Homo sapiens GLIS2, Zinc finger protein GLIS2

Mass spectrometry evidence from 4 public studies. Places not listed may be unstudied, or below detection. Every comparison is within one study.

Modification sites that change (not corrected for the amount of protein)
• S51 phosphorylation (Q9BZE0): human OVCAR5 ovarian cancer cells; cisplatin for 24 h vs untreated, V5-CT45 cells: 2.4-fold higher (n=4)
• S54 phosphorylation (Q9BZE0): human DLD-1 cells; 10% serum (10 min) vs untreated: 4-fold lower (n=4)
• S54 phosphorylation (Q9BZE0): human NCI-H358 lung cancer cells; MRTX1257 (72 h) vs DMSO: 1.4-fold higher (n=4)
• S54 phosphorylation (Q9BZE0): human HaCaT cells; 10% serum (10 min) vs untreated: 7.5-fold lower (n=4)
• S54 phosphorylation (Q9BZE0): human OVCAR5 ovarian cancer cells; cisplatin for 24 h vs untreated, V5-CT45 cells: 2.3-fold higher (n=4)
• S54 phosphorylation (Q9BZE0): human RPE-1 retinal pigment epithelial cells; DYRK1A(WT)-SFB overexpression vs parental: 1.5-fold higher (n=4)
• S54 phosphorylation (Q9BZE0): human RPE-1 retinal pigment epithelial cells; kinase-dead DYRK1A(K188R)-SFB vs wild-type DYRK1A-SFB overexpression: 1.7-fold lower (n=4)